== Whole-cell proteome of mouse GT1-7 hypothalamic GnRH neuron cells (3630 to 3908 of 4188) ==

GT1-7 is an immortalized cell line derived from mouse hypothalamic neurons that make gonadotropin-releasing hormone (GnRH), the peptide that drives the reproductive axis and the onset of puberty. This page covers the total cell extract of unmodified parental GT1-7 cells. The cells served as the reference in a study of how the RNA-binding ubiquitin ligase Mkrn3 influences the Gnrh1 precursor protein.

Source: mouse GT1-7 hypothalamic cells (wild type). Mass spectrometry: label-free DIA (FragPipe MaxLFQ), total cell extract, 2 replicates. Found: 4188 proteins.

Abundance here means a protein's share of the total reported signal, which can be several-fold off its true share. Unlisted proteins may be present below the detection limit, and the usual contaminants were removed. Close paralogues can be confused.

rank,gene,abundance (ppm),detected_in
3630,Tmf1,12,2/2
3631,Mtnd1,12,1/2
3632,Naa25,12,2/2
3633,Lxn,12,1/2
3634,Necap1,12,1/2
3635,Pusl1,12,2/2
3636,Q9CWU4,12,1/2
3637,Coq10b,12,1/2
3638,Pcif1,12,1/2
3639,Eefsec,12,1/2
3640,Lrch1,12,1/2
3641,Tsnax,12,1/2
3642,Nsmce1,12,2/2
3643,Zdhhc17,12,2/2
3644,Enoph1,12,1/2
3645,Pias1,12,2/2
3646,Ifi35,12,1/2
3647,Scaf8,12,2/2
3648,Efnb2,12,2/2
3649,Cbl,12,1/2
3650,Gtf3c1,12,1/2
3651,Tex10,12,1/2
3652,Dcaf13,12,1/2
3653,Hectd1,11,1/2
3654,Mpi,11,2/2
3655,Bzw2,11,1/2
3656,Eri1,11,1/2
3657,Timmdc1,11,1/2
3658,Tctn2,11,2/2
3659,Tmub1,11,1/2
3660,Atg5,11,1/2
3661,Dsn1,11,2/2
3662,Spats2,11,1/2
3663,Ezh2,11,1/2
3664,Gatb,11,2/2
3665,Prkag1,11,1/2
3666,Caap1,11,1/2
3667,Ppp3r1,11,1/2
3668,Ppp4r3a,11,1/2
3669,Cln5,11,1/2
3670,Vrk3,11,2/2
3671,Tbl1xr1,11,1/2
3672,Asl,11,2/2
3673,Lpar1,11,1/2
3674,Nipbl,11,2/2
3675,Pithd1,11,1/2
3676,Tbcd,11,1/2
3677,Med30,11,1/2
3678,Trip10,11,1/2
3679,Hint3,11,1/2
3680,Scrn2,11,2/2
3681,Ntmt1,11,1/2
3682,Znf219,11,1/2
3683,Hmg20a,11,2/2
3684,Glce,11,1/2
3685,Abcb6,11,1/2
3686,Impdh1,11,1/2
3687,Ube4b,11,1/2
3688,Wdr13,11,1/2
3689,Rbm27,11,1/2
3690,Q9CWB7,11,2/2
3691,Ap3s1,11,1/2
3692,Pnpla2,11,2/2
3693,Nrde2,11,1/2
3694,Toe1,11,1/2
3695,Irgq,11,1/2
3696,Fcsk,11,2/2
3697,Gstz1,11,1/2
3698,Cryz,11,1/2
3699,Rab24,11,1/2
3700,Eif1a,11,1/2
3701,Ccdc127,11,1/2
3702,Coq8b,11,2/2
3703,Rars2,11,1/2
3704,Nudt13,11,1/2
3705,Slc27a1,10,1/2
3706,Tmtc1,10,2/2
3707,Irf3,10,1/2
3708,Tmem186,10,1/2
3709,Dnajc16,10,1/2
3710,Coil,10,2/2
3711,Pacc1,10,1/2
3712,Pter,10,1/2
3713,Ythdf2,10,1/2
3714,Bbx,10,2/2
3715,Mfn2,10,1/2
3716,Cul4a,10,2/2
3717,Rela,10,1/2
3718,Ppat,10,1/2
3719,Rbm33,10,1/2
3720,Orc5,10,1/2
3721,Irag1,10,2/2
3722,Med1,10,1/2
3723,Gins2,10,1/2
3724,Atm,10,1/2
3725,Hook3,10,1/2
3726,Rad23a,10,1/2
3727,Hmbs,10,2/2
3728,Oas1a,10,1/2
3729,Rrp1,10,1/2
3730,Ptk2,10,2/2
3731,Cfap20,10,1/2
3732,Cdkn2aipnl,9.9,1/2
3733,Abhd17b,9.9,1/2
3734,Msl3,9.9,1/2
3735,Sra1,9.9,1/2
3736,Gprasp1,9.8,1/2
3737,Smc6,9.8,2/2
3738,Tmem237,9.8,1/2
3739,Plxna4,9.7,1/2
3740,Vti1a,9.7,1/2
3741,Smad1,9.7,1/2
3742,Pard3b,9.7,2/2
3743,Epn2,9.7,2/2
3744,Dmac2,9.7,1/2
3745,Acap2,9.6,1/2
3746,Lypla2,9.5,1/2
3747,Prkar1b,9.5,2/2
3748,Cnot6l,9.5,1/2
3749,Fam91a1,9.4,1/2
3750,Tax1bp1,9.4,1/2
3751,Dnaaf5,9.4,2/2
3752,Ppt2,9.4,1/2
3753,Hdhd5,9.4,1/2
3754,Rpp40,9.4,1/2
3755,Map2,9.4,1/2
3756,Tlr2,9.4,1/2
3757,Tasor,9.4,1/2
3758,Dars2,9.4,1/2
3759,Osbpl2,9.4,2/2
3760,Ppp6r3,9.4,1/2
3761,Trim56,9.3,1/2
3762,Gnpda2,9.3,1/2
3763,Sorcs2,9.3,2/2
3764,Adi1,9.3,1/2
3765,Babam1,9.3,1/2
3766,Efcab14,9.2,1/2
3767,Nudcd3,9.1,1/2
3768,Ncapg2,9.1,1/2
3769,Ddx31,9,1/2
3770,Gosr2,9,1/2
3771,Eif2b2,9,1/2
3772,Mthfd2l,9,2/2
3773,Mtg1,9,1/2
3774,Ten1,9,1/2
3775,Heatr5b,8.9,2/2
3776,Hsbp1,8.9,1/2
3777,Snx17,8.9,1/2
3778,Htt,8.9,1/2
3779,Mtcl2,8.9,2/2
3780,Pex5,8.9,1/2
3781,Tmem63b,8.9,1/2
3782,Dcaf5,8.9,2/2
3783,Mrps24,8.9,1/2
3784,Serf2,8.8,1/2
3785,Czib,8.8,1/2
3786,Setd3,8.8,1/2
3787,Nxt1,8.8,1/2
3788,Trim32,8.8,1/2
3789,Polb,8.8,1/2
3790,Homer3,8.8,1/2
3791,Trappc5,8.8,1/2
3792,Loxl2,8.8,1/2
3793,Kdm2a,8.8,1/2
3794,Ncapd3,8.7,1/2
3795,Nck2,8.7,1/2
3796,Slc11a2,8.7,1/2
3797,Prkcd,8.7,1/2
3798,Scarb1,8.7,1/2
3799,Ocrl,8.7,1/2
3800,Farp2,8.7,1/2
3801,Desi1,8.6,2/2
3802,Tbrg4,8.6,2/2
3803,Noc3l,8.6,1/2
3804,Xpo7,8.6,1/2
3805,Scyl1,8.5,1/2
3806,Fam20b,8.5,1/2
3807,Klc1,8.5,1/2
3808,Dock1,8.5,2/2
3809,Cxxc1,8.5,1/2
3810,Cip2a,8.4,1/2
3811,Cdca8,8.4,1/2
3812,Nol8,8.4,1/2
3813,Bles03,8.4,1/2
3814,Tsc22d1,8.3,1/2
3815,Brd1,8.3,2/2
3816,Flywch1,8.3,1/2
3817,Fmnl3,8.3,2/2
3818,Mpdu1,8.3,1/2
3819,Eri3,8.3,1/2
3820,Cox7a2l,8.3,1/2
3821,Uvrag,8.3,2/2
3822,Tipin,8.3,1/2
3823,Stx17,8.2,2/2
3824,Ints12,8.2,1/2
3825,Akt1s1,8.2,1/2
3826,Helb,8.2,1/2
3827,Lrrc8a,8.2,1/2
3828,Itch,8.2,1/2
3829,Ece2,8.2,1/2
3830,Gak,8.1,1/2
3831,Relch,8.1,2/2
3832,Itprip,8.1,1/2
3833,Akt2,8.1,1/2
3834,Nle1,8.1,1/2
3835,Dctn5,8.1,1/2
3836,Nsmce2,8.1,1/2
3837,Q9D937,8,1/2
3838,Cdk7,8,1/2
3839,Papola,8,1/2
3840,Timm29,7.9,1/2
3841,Hsd3b7,7.9,1/2
3842,Gigyf1,7.9,1/2
3843,Tom1l2,7.9,1/2
3844,Ppp4r3b,7.9,1/2
3845,Obsl1,7.8,1/2
3846,Serpinf1,7.8,1/2
3847,Ubr2,7.8,2/2
3848,Uchl1,7.7,1/2
3849,Arb2a,7.7,1/2
3850,Ube2h,7.7,1/2
3851,Fnbp4,7.7,1/2
3852,Fmo4,7.6,2/2
3853,Nfya,7.6,1/2
3854,Thyn1,7.6,1/2
3855,Washc3,7.6,1/2
3856,Msra,7.6,1/2
3857,Utp14b,7.5,2/2
3858,Med19,7.5,1/2
3859,Itpr1,7.5,1/2
3860,Riok2,7.5,2/2
3861,Ing4,7.4,1/2
3862,Txndc9,7.4,1/2
3863,Vrk2,7.4,1/2
3864,Tspyl2,7.4,1/2
3865,Prkcb,7.4,1/2
3866,Utp11,7.4,1/2
3867,Oga,7.4,1/2
3868,Csad,7.3,1/2
3869,Lrch3,7.3,1/2
3870,Pank4,7.3,2/2
3871,Sde2,7.3,1/2
3872,Adh1,7.3,1/2
3873,Fdx2,7.2,2/2
3874,Med23,7.2,1/2
3875,Cdk19,7.2,1/2
3876,Rabep2,7.2,1/2
3877,Terf2,7.2,1/2
3878,Tbc1d20,7.2,1/2
3879,Ankrd13a,7.2,1/2
3880,Suv39h1,7.1,1/2
3881,Tfe3,7.1,1/2
3882,Rxrb,7.1,1/2
3883,Uba5,7.1,1/2
3884,Maea,7.1,1/2
3885,Dcun1d1,7.1,1/2
3886,Brms1l,7.1,1/2
3887,Mapre2,7.1,1/2
3888,Pmvk,7.1,1/2
3889,Sdsl,7,1/2
3890,Mfsd5,7,1/2
3891,Cdk12,7,1/2
3892,Adcy6,7,1/2
3893,Taf13,7,2/2
3894,Cdk2ap1,7,1/2
3895,Prpsap2,7,1/2
3896,Nol11,6.9,1/2
3897,Epn1,6.9,1/2
3898,Abcc5,6.9,1/2
3899,Atp7a,6.9,1/2
3900,Mul1,6.8,2/2
3901,Nid1,6.8,2/2
3902,Supv3l1,6.8,1/2
3903,Sema3c,6.8,1/2
3904,Drap1,6.8,1/2
3905,Adck1,6.8,1/2
3906,Unc5c,6.7,1/2
3907,Nhlrc2,6.7,1/2
3908,Ercc4,6.7,1/2